# TG 22:5_38:5

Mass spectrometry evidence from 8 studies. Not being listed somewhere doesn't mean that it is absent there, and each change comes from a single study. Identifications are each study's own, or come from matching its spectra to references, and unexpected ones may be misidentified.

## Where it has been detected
• blood plasma (Homo sapiens) — 2 studies
• liver (Mus musculus) — 2 studies
• MCF-7 cells (Homo sapiens) — 1 study
• T-47D cells (Homo sapiens) — 1 study
• A549 cells (Homo sapiens) — 1 study
• bone marrow-derived macrophages (Mus musculus) — 1 study
• liver tumor (Mus musculus) — 1 study

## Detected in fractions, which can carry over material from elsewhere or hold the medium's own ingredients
• SH-SY5Y cells, endolysosomes (Homo sapiens) — 1 study

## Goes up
• acetylated LDL preload vs untreated — bone marrow-derived macrophages from male C57BL/6J mice — 4x (n=4)
• TLR3 ligand (48 h) vs untreated — bone marrow-derived macrophages from male C57BL/6J mice — 6.9x (n=4)
• TLR4 ligand (48 h) vs untreated — bone marrow-derived macrophages from male C57BL/6J mice — 7.3x (n=4)
• TLR3 ligand (48 h) vs no ligand, both preloaded with acetylated LDL — bone marrow-derived macrophages from male C57BL/6J mice — 3.8x (n=4); this study has 2 more such comparisons
• TLR3 ligand (24 h) vs untreated — bone marrow-derived macrophages differentiated in culture from C57BL/6J mice — 2x (n=4)
• TLR3 ligand (48 h) vs untreated — bone marrow-derived macrophages differentiated in culture from C57BL/6J mice — 11x (n=4)
• TLR4 ligand (48 h) vs untreated — bone marrow-derived macrophages differentiated in culture from C57BL/6J mice — 2.9x (n=4)
• TLR7 ligand (48 h) vs untreated — bone marrow-derived macrophages differentiated in culture from C57BL/6J mice — 1.7x (n=4)
• high fat diet vs control diet, both PBS injected — liver of adult male C57BL/6N mice — 11x (n=4)
• tumor vs adjacent liver, high fat diet with diethylnitrosamine — hepatocellular carcinoma tumor tissue of adult male C57BL/6N mice vs liver of adult male C57BL/6N mice — 2.6x (n=4)
• giredestrant (1 nM, 7 days) vs DMSO — human MCF-7 breast cancer cells — 1.5x (n=4)
• giredestrant plus palbociclib (7 days) vs DMSO — human MCF-7 breast cancer cells — 4.9x (n=4)

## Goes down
• NRF2 Neh4,5 mutant vs luciferase construct, both with doxycycline — human A549 lung cancer cells with doxycycline-inducible NRF2 shRNA and rescue construct — 1.7x (n=4)